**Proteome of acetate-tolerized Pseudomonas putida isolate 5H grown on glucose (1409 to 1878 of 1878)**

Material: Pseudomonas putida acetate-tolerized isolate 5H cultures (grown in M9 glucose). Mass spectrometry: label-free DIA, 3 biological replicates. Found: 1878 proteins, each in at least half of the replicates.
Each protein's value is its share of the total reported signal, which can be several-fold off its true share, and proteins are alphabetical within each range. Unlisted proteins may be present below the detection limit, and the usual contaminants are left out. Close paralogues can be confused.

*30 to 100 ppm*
Symbol	Protein id	Name
aer-1	Q88KN3	Aerotaxis receptor Aer-1
arcD	Q88P51	Arginine/ornithine antiporter
argE	Q88CJ5	Acetylornithine deacetylase
aroE-1	Q88RQ5	Shikimate dehydrogenase (NADP(+))
aroF-2	Q88IB9	Phospho-2-dehydro-3-deoxyheptonate aldolase
arsC-1	Q88MC8	Arsenate reductase
aspC	Q88GK0	Aspartate aminotransferase
bkdA2	Q88EQ1	2-oxoisovalerate dehydrogenase, beta subunit
cheY	Q88EW2	Chemotaxis protein CheY
copR	Q88C00	Transcriptional activator CopR
coq7	Q88QR1	3-demethoxyubiquinol 3-hydroxylase
cpoB	P0A130	Cell division coordinator CpoB
csdA	Q9Z408	Probable cysteine desulfurase
czrR-1	Q88RV0	DNA-binding response regulator CzrR
dadA2	Q88CB1	D-amino acid dehydrogenase 2
dadX	Q88CB2	Alanine racemase, catabolic
dnaG	P0A118	DNA primase
dppA	Q88PG8	Dipeptide ABC transporter, periplasmic dipeptide-binding protein
dxr	Q88MH4	1-deoxy-D-xylulose 5-phosphate reductoisomerase
erpA	Q88QQ5	Iron-sulfur cluster insertion protein ErpA
eutB	Q88QF1	Ethanolamine ammonia-lyase, heavy subunit
eutC	Q88QF2	Ethanolamine ammonia-lyase small subunit
fadH	Q88LC7	2,4-dienoyl-CoA reductase FadH
fruA	Q88PQ3	Phosphotransferase system, fructose-specific IIBC component
fruK	Q88PQ4	Phosphofructokinase
ftsX	Q88CS1	Cell division protein FtsX
glpE	Q88QT9	Thiosulfate sulfurtransferase GlpE
hslR	Q88R83	Heat shock protein 15
hutH	Q88CZ7	Histidine ammonia-lyase
hutU	Q88CZ6	Urocanate hydratase
lexA1	P0A153	LexA repressor 1
lolB	Q88PX4	Outer-membrane lipoprotein LolB
lolE	Q88KY3	Lipoprotein releasing system, permease protein
nadA	Q88NH8	Quinolinate synthase A
nnrD	Q88DC8	ADP-dependent (S)-NAD(P)H-hydrate dehydratase
pcm	Q88MF0	Protein-L-isoaspartate O-methyltransferase
pdxB	Q88L20	Erythronate-4-phosphate dehydrogenase
pfrA	Q88RE1	Transcriptional regulator PfrA
phoB	Q88C63	DNA-binding response regulator PhoB
plsB	Q88MQ0	Glycerol-3-phosphate acyltransferase
ppiA	Q88EC5	Peptidyl-prolyl cis-trans isomerase
PP_0053	Q88RS6	Sulfide:quinone oxidoreductase
PP_0058	Q88RS1	1-acyl-sn-glycerol-3-phosphate acyltransferase, putative
PP_0088	Q88RP1	Luciferase-like monooxygenase
PP_0180	Q88RF0	Cytochrome c family protein
PP_0281	Q88R53	Amino acid ABC transporter, permease protein
PP_0285	Q88R49	Probable Fe(2+)-trafficking protein
PP_0296	Q88R38	Glycine betaine/L-proline ABC transporter, periplasmic binding protein
PP_0299	Q88R35	Uncharacterized protein
PP_0357	Q88QX7	ACT domain protein
PP_0509	Q88QI3	Uncharacterized protein
PP_0512	Q88QI1	Lipoprotein
PP_0576	Q88QB8	Lipoprotein, putative
PP_0578	Q88QB6	Methyltransferase, putative
PP_0694	Q88Q04	Chromosome partitioning protein
PP_0712	Q88PY6	ADP/GDP-polyphosphate phosphotransferase
PP_0743	Q88PV5	Conserved protein with NAD(P)-binding Rossmann-fold domain
PP_0749	Q88PU9	Uncharacterized protein
PP_0777	Q88PS1	Glutathione peroxidase
PP_0805	Q88PP3	Outer membrane efflux protein
PP_0914	Q88PD6	GGDEF domain protein
PP_0971	Q88P82	SnoaL-like domain-containing protein
PP_1013	Q88P40	Histidine kinase
PP_1057	Q88NZ6	Transcriptional regulator, PadR family
PP_1069	Q88NY4	Amino acid ABC transporter, permease protein
PP_1204	Q88NK3	Lipoprotein, putative
PP_1209	Q88NJ8	Cold-shock domain family protein
PP_1218	Q88NI9	Acyl-CoA thioesterase
PP_1398	Q88N18	Flavin reductase like domain-containing protein
PP_1400	Q88N16	Dicarboxylate MFS transporter
PP_1492	Q88MS6	Sensor histidine kinase/response regulator
PP_1499	Q88MS0	Flavohemoglobin expression-modulating QEGLA motif protein
PP_1507	Q88MR3	tRNA threonylcarbamoyladenosine biosynthesis protein TsaB
PP_1519	Q88MQ1	Lipoprotein, putative
PP_1617	Q88MF4	Esterase, putative
PP_1631	Q88ME2	AMP nucleosidase
PP_1743	Q88M32	Sodium:solute symporter family protein
PP_1874	Q88LQ5	Glutathione peroxidase
PP_1946	Q88LI6	Oxidoreductase, short chain dehydrogenase/reductase family
PP_2019	Q88LB6	Membrane protein, putative
PP_2052	Q88L83	Hydrolase, haloacid dehalogenase-like family
PP_2102	Q88L33	Deoxyguanosinetriphosphate triphosphohydrolase, putative
PP_2140	Q88KZ8	PasA protein
PP_2147	Q88KZ2	Peptidoglycan-binding protein CsiV
PP_2161	Q88KX8	Chromosome partitioning protein ParA
PP_2264	Q88KM6	Sugar ABC transporter, periplasmic sugar-binding protein, putative
PP_2306	Q88KI4	Lipoprotein, putative
PP_2308	Q88KI2	Acyl-CoA thioesterase II, putative
PP_2330	Q88KG0	ATP-grasp domain-containing protein
PP_2332	Q88KF8	Retropepsin-like aspartic endopeptidase domain-containing protein
PP_2448	Q88K44	Gamma-glutamylputrescine oxidase
PP_2462	Q88K30	Lipoprotein
PP_2476	Q88K17	Alcohol dehydrogenase, zinc-containing
PP_2583	Q88JR6	Acetyltransferase, GNAT family
PP_2874	Q88IX5	Uncharacterized protein
PP_2892	Q88IV7	Translocation and assembly module subunit TamA
PP_2969	Q88IN0	Repressor of copper utilisation proteins
PP_3126	Q88I75	Polysaccharide export protein, putative
PP_3134	Q88I67	Conserved domain protein
PP_3289	Q88HR4	Acetyltransferase, GNAT family
PP_3441	Q88HB9	Uncharacterized protein
PP_3527	Q88H38	Transcriptional regulator, TetR family
PP_3546	Q88H19	Sensory box histidine kinase/response regulator
PP_3602	Q88GW5	Ketoglutarate semialdehyde dehydrogenase
PP_3699	Q88GM2	Uncharacterized protein
PP_3764	Q88GG0	Porin, putative
PP_3814	Q88GB0	Polyamine ABC transporter, periplasmic polyamine-binding protein
PP_3924	Q88G02	SCP2 domain-containing protein
PP_4013	Q88FS0	MutT/nudix family protein
PP_4035	Q88FQ2	Transporter, NCS1 nucleoside transporter family
PP_4114	Q88FI2	ATP-binding protein
PP_4200	Q88F98	Solute-binding protein family 3/N-terminal domain-containing protein
PP_4204	Q88F94	Transcriptional regulator, Cro/CI family
PP_4212	Q88F86	Pyoverdine biosynthesis related protein
PP_4213	Q88F85	Dipeptidase, putative
PP_4285	Q88F14	5-hydroxyisourate hydrolase
PP_4319	Q88EY2	Lipoprotein
PP_4345	Q88EV7	Transcriptional regulator, GntR family
PP_4515	Q88EF0	Transcriptional regulator, MarR family
PP_4535	Q88ED0	DUF3732 domain-containing protein
PP_4579	Q88E87	Transcriptional regulator, LysR family
PP_4586	Q88E80	M61 glycyl aminopeptidase
PP_4593	Q88E73	DUF465 domain-containing protein
PP_4668	Q88E00	Transcriptional regulator, LysR family
PP_4776	Q88DP7	Transcriptional regulator, AsnC family
PP_4940	Q88D87	Glycosyltransferase
PP_4943	Q88D84	Glycosyl transferase, putative
PP_4966	Q88D61	Transcriptional regulator, ArsR family
PP_4971	Q88D56	Membrane-bound lytic murein transglycosylase A
PP_4985	Q88D43	Ribosomal RNA small subunit methyltransferase E
PP_5012	Q88D16	Ubiquinone biosynthesis accessory factor UbiJ
PP_5023	Q88D06	Amino acid ABC transporter, permease protein
PP_5156	Q88CM4	DUF4399 domain-containing protein
PP_5173	Q88CK7	RND efflux transporter
PP_5174	Q88CK6	Efflux membrane fusion protein, RND family
PP_5207	Q88CH4	ABC transporter, ATP-binding protein/permease protein, putative
PP_5263	Q88CB8	GGDEF domain protein
PP_5267	Q88CB4	Cytochrome c5
PP_5330	Q88C53	Major facilitator family transporter
pth	Q88PX8	Peptidyl-tRNA hydrolase
pxpA2	Q88E89	5-oxoprolinase subunit A 2
quiC1	Q88JU3	3-dehydroshikimate dehydratase
recD	Q88DZ6	RecBCD enzyme subunit RecD
recN	Q88DU0	DNA repair protein RecN
rlmH	Q88DL7	Ribosomal RNA large subunit methyltransferase H
rppH	Q88CN4	RNA pyrophosphohydrolase
rsmJ	Q88MQ7	Ribosomal RNA small subunit methyltransferase J
ruvA	Q88NJ1	Holliday junction branch migration complex subunit RuvA
sbcD	Q88LB0	Exonuclease SbcD
truD	Q88MF2	tRNA pseudouridine synthase D
tsaC	Q88RQ9	Threonylcarbamoyl-AMP synthase
wbpY	Q88LX6	Glycosyl transferase WbpY
ydiU	Q88CW2	Protein nucleotidyltransferase YdiU

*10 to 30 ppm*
Gene	Accession	Protein name
algT	Q88MZ1	RNA polymerase sigma factor
benA	Q88I40	Benzoate dioxygenase, alpha subunit
benD	Q88I37	Cis-diol dehydrogenase
bolA	Q88M18	BolA protein
ccmE	Q88EX9	Cytochrome c-type biogenesis protein CcmE
ccoN-1	Q88F49	Cytochrome c oxidase, cbb3-type, subunit I
ccoN-2	Q88F44	Cytochrome c oxidase, cbb3-type, subunit I
cheA	Q88EW4	Histidine kinase
cheR2	Q88ER1	Chemotaxis protein methyltransferase Cher2
cmoB	Q88MX8	tRNA U34 carboxymethyltransferase
cobT	Q88M95	Nicotinate-nucleotide--dimethylbenzimidazole phosphoribosyltransferase
creA	Q88Q06	CreA protein
dnaQ	Q88FF6	DNA polymerase III, epsilon subunit
dsbE	Q88EY1	Thiol:disulfide interchange protein DsbE
dsbG	Q88F62	Thiol:disulfide interchange protein DsbG
dsrE	Q88FT9	DsrE protein
dusB	Q88DK5	tRNA-dihydrouridine synthase B
fadAx	Q88KS4	3-ketoacyl-CoA thiolase
fadDx	Q88KS6	Acyl-CoA ligase
fdhE	Q88QJ9	Protein FdhE homolog
folA	Q88CP8	Dihydrofolate reductase
folK-2	Q88DX0	2-amino-4-hydroxy-6-hydroxymethyldihydropteridine pyrophosphokinase
ftsI	Q88N82	Penicillin-binding protein 3
gacS	Q88MC3	Histidine kinase
gad	Q88F18	Guanine aminohydrolase
gcdH	Q88RH2	Glutaryl-CoA dehydrogenase
glyA1	Q88R12	Serine hydroxymethyltransferase 1
hemA	Q88PW6	Glutamyl-tRNA reductase
holA	Q88DM9	DNA polymerase III, delta subunit
htpX	Q88LQ8	Protease HtpX
ispD	Q88MF7	2-C-methyl-D-erythritol 4-phosphate cytidylyltransferase
ispE	Q88PX5	4-diphosphocytidyl-2-C-methyl-D-erythritol kinase
kdtA	Q88D99	3-deoxy-D-manno-octulosonic-acid transferase
kup	Q88NK7	Probable potassium transport system protein Kup
lldD	Q88DT3	L-lactate dehydrogenase
lolC	Q88KY5	Lipoprotein releasing system, permease protein
maf-1	Q88PB4	dTTP/UTP pyrophosphatase
mdh	Q88Q44	Probable malate dehydrogenase
mgtE	Q88EJ1	Magnesium transporter MgtE
moaC	Q88NC0	Cyclic pyranopterin monophosphate synthase
moeA	Q88L14	Molybdopterin biosynthesis MoeA protein
msrP	Q88DZ2	Protein-methionine-sulfoxide reductase catalytic subunit MsrP
mutM	Q88CQ5	Formamidopyrimidine-DNA glycosylase
nhaP2	Q88CW4	K(+)/H(+) antiporter NhaP2
nicR	Q88FY0	HTH-type transcriptional repressor NicR
nuoK	Q88FG8	NADH-quinone oxidoreductase subunit K
nuoM	Q88FG6	NADH dehydrogenase I, M subunit
orn	Q88DC5	Oligoribonuclease
pabB	Q88KG1	Para-aminobenzoate synthase, component I
pdxA	Q88QT5	4-hydroxythreonine-4-phosphate dehydrogenase
pgi1	Q88LW9	Glucose-6-phosphate isomerase 1
phaN	Q88HR7	Phenylacetic acid degradation transcriptional repressor
phrB	Q88PV9	Deoxyribodipyrimidine photolyase
pncB	Q88DF7	Nicotinate phosphoribosyltransferase
PP_0030	Q88RU9	Histidine kinase
PP_0046	Q88RT3	Porin, putative
PP_0055	Q88RS4	Transcriptional regulator, LysR family
PP_0063	Q88RR6	Lipid A biosynthesis lauroyl acyltransferase, putative
PP_0085	Q88RP4	DUF883 domain-containing protein
PP_0119	Q88RL0	Transcriptional regulator, Fur family
PP_0120	Q88RK9	Zinc ABC transporter, periplasmic zinc-binding protein ZnuA, putative
PP_0181	Q88RE9	TIGR02647 family protein
PP_0251	Q88R82	Phosphatidic acid phosphatase type 2/haloperoxidase domain-containing protein
PP_0263	Q88R71	Sigma-54 dependent response regulator
PP_0294	Q88R40	Glycine betaine/L-proline ABC transporter, ATP-binding subunit
PP_0318	Q88R16	DUF904 domain-containing protein
PP_0335	Q88QZ9	Glutathione S-transferase family protein
PP_0346	Q88QY8	Heptose kinase WapQ, putative
PP_0353	Q88QY1	Exonuclease
PP_0375	Q88QV9	Prolyl oligopeptidase family protein
PP_0408	Q88QT0	Hydrolase or acyltransferase
PP_0416	Q88QS2	Phosphoglycolate phosphatase
PP_0425	Q88QR3	OsmC family protein
PP_0430	Q88QQ8	Uncharacterized protein
PP_0484	Q88QK6	Major facilitator family transporter
PP_0491	Q88QK0	Formate dehydrogenase, cytochrome b556 subunit
PP_0536	Q88QF8	Hemerythrin-like domain-containing protein
PP_0594	Q88QA0	Transcriptional regulator, TetR family
PP_0639	Q88Q59	DUF4276 family protein
PP_0672	Q88Q26	Sensory box protein
PP_0696	Q88Q02	Energy transducer TonB
PP_0735	Q88PW3	Molybdopterin biosynthesis MoeB protein, putative
PP_0772	Q88PS6	Metallo-beta-lactamase family protein
PP_0790	Q88PQ8	Inner membrane protein AmpE
PP_0797	Q88PQ1	DUF2383 domain-containing protein
PP_0804	Q88PP4	Protein secretion ABC efflux system, permease and ATP-binding protein
PP_0837	Q88PL3	Regulator of flagellation
PP_0883	Q88PG7	Porin, putative
PP_0887	Q88PG3	Histidine kinase
PP_0938	Q88PB2	YhdP central domain-containing protein
PP_1056	Q88NZ7	Iron-chelator utilization protein, putative
PP_1062	Q88NZ1	MutT/nudix family protein
PP_1077	Q88NX6	Cys-tRNA(Pro)/Cys-tRNA(Cys) deacylase
PP_1125	Q88NS9	Helicase, putative
PP_1135	Q88NS0	Uncharacterized protein
PP_1142	Q88NR3	DUF2288 domain-containing protein
PP_1152	Q88NQ3	Membrane fusion protein, putative
PP_1201	Q88NK6	Bacterial virulence domain-containing protein
PP_1264	Q88NE8	Fusaric acid resistance protein, putative
PP_1349	Q88N66	Corrinoid adenosyltransferase
PP_1459	Q88MV9	CBS domain protein
PP_1487	Q88MT1	Tellurite resistance TerB family protein
PP_1497	Q88MS2	Transcriptional regulator, TetR family
PP_1517	Q88MQ3	RND efflux transporter
PP_1523	Q88MP7	Uncharacterized protein
PP_1526	Q88MP4	Beta-(1-3)-glucosyl transferase, putative
PP_1549	Q88MM2	Transcriptional regulator, Cro/CI family
PP_1628	Q88ME5	CinA domain protein
PP_1633	Q88ME0	Quorum-sensing-regulated virulence factor
PP_1642	Q88MD1	DNA-3-methyladenine glycosylase I
PP_1648	Q88MC5	Uncharacterized protein
PP_1660	Q88MB4	Sorbitol dehydrogenase
PP_1721	Q88M53	Hydrolase, haloacid dehalogenase-like family
PP_1759	Q88M16	DSBA-like thioredoxin domain-containing protein
PP_1761	Q88M14	Sensory box protein/GGDEF family protein
PP_1778	Q88LZ8	Transport permease protein
PP_1806	Q88LX1	Arabinose 5-phosphate isomerase
PP_1843	Q88LT4	Magnesium/cobalt transporter, MIT family
PP_1899	Q88LN0	ExbD/TolR family protein
PP_1942	Q88LJ0	Transcriptional regulator, LysR family
PP_1958	Q88LH4	Uncharacterized protein
PP_1959	Q88LH3	Uncharacterized protein
PP_2015	Q88LC0	DUF1315 family protein
PP_2053	Q88L82	DUF3144 domain-containing protein
PP_2083	Q88L52	Lipase, putative
PP_2126	Q88L11	DNA-binding response regulator, LuxR family
PP_2206	Q88KT3	Peptidase, U32 family
PP_2296	Q88KJ4	MarR family transcriptional regulator
PP_2305	Q88KI5	PNPLA domain-containing protein
PP_2387	Q88KA3	SGNH/GDSL hydrolase family protein
PP_2422	Q88K69	Alkyl hydroperoxide reductase AhpD
PP_2424	Q88K67	RNA 2',3'-cyclic phosphodiesterase
PP_2460	Q88K32	Inosine-uridine preferring nucleoside hydrolase
PP_2475	Q88K18	Transcriptional regulator, TetR family
PP_2484	Q88K09	Transcriptional regulator, ArsR family
PP_2488	Q88K05	Succinic-semialdehyde dehydrogenase, putative
PP_2507	Q88JY6	Oxidoreductase, short-chain dehydrogenase/reductase family
PP_2656	Q88JJ3	Phosphate-binding protein PstS
PP_2680	Q88JG9	Aldehyde dehydrogenase family protein
PP_2700	Q88JE9	AhpC/TSA family protein
PP_2745	Q88JA4	Universal stress protein family
PP_2806	Q88J43	Transcriptional regulator, TetR family
PP_2853	Q88IZ6	Transporter
PP_2893	Q88IV6	Translocation and assembly module TamB C-terminal domain-containing protein
PP_3024	Q88IH5	ATP-binding protein
PP_3087	Q88IB2	Excinuclease ABC, A subunit, putative
PP_3135	Q88I66	Glycosyl transferase, putative
PP_3139	Q88I62	Glycosyl transferase, group 1 family protein
PP_3192	Q88I10	YheO domain-containing protein
PP_3290	Q88HR3	Universal stress protein family
PP_3291	Q88HR2	Metallo-beta-lactamase family protein
PP_3361	Q88HJ5	Aminotransferase, class III
PP_3364	Q88HJ2	Response regulator
PP_3509	Q88H56	Glyoxalase family protein
PP_3569	Q88GZ6	Quinate dehydrogenase (Pyrroloquinoline-quinone), putative
PP_3585	Q88GY1	RND transporter, membrane fusion protein
PP_3591	Q88GX6	Malate dehydrogenase, putative
PP_3599	Q88GW8	5-dehydro-4-deoxyglucarate dehydratase
PP_3622	Q88GU5	Isoquinoline 1-oxidoreductase, beta subunit, putative
PP_3758	Q88GG6	Response regulator/sensor histidine kinase
PP_3782	Q88GE2	Carrier domain-containing protein
PP_3797	Q88GC7	Peptidase
PP_3800	Q88GC4	Periplasmic protein
PP_3802	Q88GC2	Cation ABC transporter, ATP-binding protein, putative
PP_3808	Q88GB6	Antibiotic synthesis protein MbtH
PP_3822	Q88GA3	Cytochrome c family protein
PP_3931	Q88FZ5	Transporter, sodium/sulfate symporter family
PP_3954	Q88FX3	Periplasmic binding protein, putative
PP_4002	Q88FT0	ATPase, AAA family
PP_4059	Q88FN0	Trehalose synthase, putative
PP_4148	Q88FE9	Peptide ABC transporter, permease protein
PP_4173	Q88FC5	Histidine kinase
PP_4218	Q88F80	Lipase/esterase family protein
PP_4245	Q88F54	Siderophore biosynthesis protein, putative
PP_4293	Q88F07	Nucleoside-specific outer membrane channel protein Tsx
PP_4306	Q88EZ4	S-adenosylmethionine-dependent methyltransferase domain-containing protein
PP_4316	Q88EY4	D-isomer specific 2-hydroxyacid dehydrogenase family protein
PP_4399	Q88EQ4	Glutamine synthetase, putative
PP_4495	Q88EG8	Aromatic amino acid transporter
PP_4503	Q88EG2	DNA-binding response regulator
PP_4542	Q88EC4	ABC transporter, ATP-binding protein/permease protein, putative
PP_4543	Q88EC3	N-acetyltransferase
PP_4554	Q88EB2	Activator of Hsp90 ATPase homologue 1/2-like C-terminal domain-containing protein
PP_4574	Q88E92	VWA domain-containing protein
PP_4576	Q88E90	Allophanate hydrolase subunit
PP_4582	Q88E84	Uncharacterized protein
PP_4585	Q88E81	RNA methyltransferase, TrmH family
PP_4622	Q88E46	Transcriptional regulator, IclR family
PP_4652	Q88E16	Membrane protein, putative
PP_4689	Q88DX9	Heme/hemin ABC transporter, periplasmic heme/hemin-binding protein
PP_4753	Q88DS0	N-methylproline demethylase, putative
PP_4780	Q88DP4	Acyl-CoA dehydrogenase, putative
PP_4785	Q88DN9	Sel1 repeat family protein
PP_4799	Q88DM6	Muramoyltetrapeptide carboxypeptidase, putative
PP_4804	Q88DM1	Lipoprotein, rare lipoprotein A family
PP_4824	Q88DK1	Sensor histidine kinase/response regulator
PP_4887	Q88DE0	DUF2867 domain-containing protein
PP_4904	Q88DC3	Motility protein, MotB family
PP_4906	Q88DC1	HDOD domain-containing protein
PP_4916	Q88DB1	Esterase
PP_4921	Q88DA6	Transporter, NCS1 nucleoside transporter family
PP_4933	Q88D94	Metal ABC transporter ATPase
PP_4949	Q88D78	TldD/PmbA family protein
PP_5002	Q88D26	Gamma-butyrobetaine hydroxylase-like N-terminal domain-containing protein
PP_5057	Q88CX3	Peptidase, M23/M37 family
PP_5094	Q88CT6	Pyridoxal phosphate homeostasis protein
PP_5126	Q88CQ4	HDOD domain-containing protein
PP_5147	Q88CN3	Hydrolase, haloacid dehalogenase-like family
PP_5175	Q88CK5	HlyD family secretion protein
PP_5229	Q88CF2	DUF484 family protein
PP_5305	Q88C78	Epimerase/dehydratase-related protein
PP_5331	Q88C52	Long-chain acyl-CoA thioester hydrolase family protein
PP_5340	Q88C43	Acetylpolyamine aminohydrolase
PP_5382	Q88C01	Exported protein
PP_5389	Q88BZ4	Isoprenylcysteine carboxyl methyltransferase
PP_5391	Q88BZ2	Uncharacterized protein
pqqE	Q88QV8	PqqA peptide cyclase
pstB2	Q88C57	Phosphate import ATP-binding protein PstB 2
pvdQ	Q88IU8	Acyl-homoserine lactone acylase PvdQ
recB	Q88DZ5	RecBCD enzyme subunit RecB
recC	Q88DZ4	RecBCD enzyme subunit RecC
rep	Q88CB7	ATP-dependent DNA helicase Rep
rimK	Q88R85	Probable alpha-L-glutamate ligase
rlmD	Q88MB9	23S rRNA (uracil(1939)-C(5))-methyltransferase RlmD
rsmB	Q88RR3	Ribosomal RNA small subunit methyltransferase B
sbcB	Q88N51	Exodeoxyribonuclease I
selU	Q88PM7	tRNA 2-selenouridine synthase
slyD	Q88PS2	Peptidyl-prolyl cis-trans isomerase
ssuD	Q88R95	Alkanesulfonate monooxygenase
ssuE	Q88R97	FMN reductase (NADPH)
tolA	Q88NI6	Biopolymer transport protein TolA
tonB	Q88C75	Ferric siderophore transport system, periplasmic binding protein TonB
trkA	Q88RR4	Potassium uptake protein TrkA
trmD	Q88MV4	tRNA (guanine-N(1)-)-methyltransferase
ubiH	Q88CI2	2-octaprenyl-6-methoxyphenyl hydroxylase
wbpZ	Q88LX5	Glycosyl transferase WbpZ
xseA	Q88P26	Exodeoxyribonuclease 7 large subunit
zwf-3	Q88C32	Glucose-6-phosphate 1-dehydrogenase

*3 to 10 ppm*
Gene name	Protein id	Name
aat	Q88FS7	Leucyl/phenylalanyl-tRNA--protein transferase
cycA	Q88DI5	D-serine/D-alanine/glycine transporter
cysZ	Q88PR3	Sulfate transporter CysZ
envZ	Q88R86	Histidine kinase
fadB2x	Q88KS5	3-hydroxyacyl-CoA dehydrogenase FadB2x
galE	Q88I72	UDP-glucose-4-epimerase
htrB	Q88M40	Lipid A biosynthesis lauroyltransferase
hyi	Q88F02	Hydroxypyruvate isomerase
kdpD	Q88FD9	Histidine kinase
lgt	Q88CN8	Phosphatidylglycerol--prolipoprotein diacylglyceryl transferase
lrp	Q88CB0	Leucine-responsive regulatory protein
oprG	Q88QI8	Outer membrane protein OprG
PP_0097	Q88RN2	DNA-binding protein
PP_0132	Q88RJ7	Histidine kinase
PP_0145	Q88RI4	Na+/Pi cotransporter family protein
PP_0167	Q88RG3	Toxin secretion ATP-binding protein
PP_0264	Q88R70	Histidine kinase
PP_0319	Q88R15	Cell division protein ZapA
PP_0426	Q88QR2	Membrane protein, putative
PP_0582	Q88QB2	Thiolase family protein
PP_0584	Q88QB0	Methyl-accepting chemotaxis transducer
PP_0624	Q88Q72	Laccase domain protein
PP_0983	Q88P70	LPS export ABC transporter permease LptG
PP_1058	Q88NZ5	peptidoglycan glycosyltransferase
PP_1198	Q88NK9	Transcriptional regulator, Cro/CI family
PP_1274	Q88ND8	Oxidoreductase, short-chain dehydrogenase/reductase family
PP_1359	Q88N57	Membrane protein FxsA
PP_2002	Q88LD3	Oxidoreductase, short chain dehydrogenase/reductase family
PP_2003	Q88LD2	Lipoprotein
PP_2277	Q88KL3	Uncharacterized protein
PP_2317	Q88KH3	ABC transporter, ATP-binding protein, putative
PP_2354	Q88KD6	Sensory box histidine kinase/response regulator
PP_2447	Q88K45	Peptidase C39 family protein
PP_2533	Q88JW4	D-isomer specific 2-hydroxyacid dehydrogenase family protein
PP_2884	Q88IW5	Transcriptional regulator, putative
PP_2908	Q88IU1	Transcriptional regulator, putative
PP_2945	Q88IQ4	Sensor histidine kinase/response regulator
PP_2950	Q88IP9	Nuclear transport factor 2 family protein
PP_2968	Q88IN1	Nickel/cobalt efflux system
PP_3071	Q88IC8	Acetoacetyl-CoA synthetase, putative
PP_3227	Q88HX6	Transcriptional regulator, LysR family
PP_3484	Q88H77	Response regulator
PP_3534	Q88H31	Transcriptional regulator, LysR family
PP_3637	Q88GT1	Sulfonate ABC transporter, ATP-binding protein, putative
PP_3669	Q88GP9	Transcriptional regulator, LysR family
PP_4146	Q88FF1	Peptide ABC transporter, periplamic peptide-binding protein
PP_4151	Q88FE6	Excisionase domain protein
PP_4362	Q88EU1	HPt domain-containing protein
PP_4460	Q88EK2	Transcriptional regulator, LysR family
PP_4602	Q88E65	Transcriptional regulator, AraC family
PP_4863	Q88DG2	Branched-chain amino acid ABC transporter, ATP-binding protein
PP_4942	Q88D85	GNAT family N-acetyltransferase
PP_4988	Q88D40	Type IV pili sensor histidine kinase/response regulator, PilL/ChpA fusion protein
PP_5019	Q88D10	Ribosomal RNA small subunit methyltransferase E
PP_5067	Q88CW3	Potassium efflux system protein KefA, putative
PP_5163	Q88CL7	Acetyltransferase, CysE/LacA/LpxA/NodL family
PP_5202	Q88CH9	Cell division protein ZapA
queF	Q88KX9	NADPH-dependent 7-cyano-7-deazaguanine reductase
recJ	Q88MU1	Single-stranded-DNA-specific exonuclease RecJ
rnpA	P0A167	Ribonuclease P protein component
smc	Q88F23	Chromosome partition protein Smc
thiL	Q88QH4	Thiamine-monophosphate kinase
uhpA	Q88QS8	DNA-binding response regulator UhpA
uppS	Q88MH6	Ditrans,polycis-undecaprenyl-diphosphate synthase ((2E,6E)-farnesyl-diphosphate specific)
uvrC	Q88FJ7	UvrABC system protein C

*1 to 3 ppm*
Gene	Accession	Protein
plsY	Q88QU5	Glycerol-3-phosphate acyltransferase
PP_0142	Q88RI7	ABC transporter, permease protein, putative
PP_0166	Q88RG4	HlyD family secretion protein
PP_0280	Q88R54	Amino acid ABC transporter, permease protein
PP_0580	Q88QB4	MaoC domain protein
PP_1879	Q88LQ0	Uncharacterized protein
PP_2103	Q88L32	Uncharacterized protein
PP_2628	Q88JM1	ABC transporter, ATP-binding protein
PP_2652	Q88JJ7	Hydratase/decarboxylase, putative
PP_4041	Q88FP8	Glycoside hydrolase
PP_4115	Q88FI1	Uncharacterized protein
PP_4396	Q88EQ7	Flagellar biosynthesis protein FlgN
PP_4886	Q88DE1	Hcp1 family type VI secretion system effector

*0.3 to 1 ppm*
Gene name	Accession	Protein name
PP_0144	Q88RI5	Metalloprotease, insulinase family